**Neurospora crassa NCU02599 (Endoplasmic reticulum transmembrane protein) [Q7SG21]**

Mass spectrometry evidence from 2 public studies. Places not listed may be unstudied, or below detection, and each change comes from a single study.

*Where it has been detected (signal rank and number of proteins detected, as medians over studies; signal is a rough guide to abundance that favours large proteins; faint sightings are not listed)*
cultured cells — no. 620 of 3600 (1 study)
mycelium — no. 1300 of 3600 (1 study)
conidia — no. 1400 of 3600 (1 study)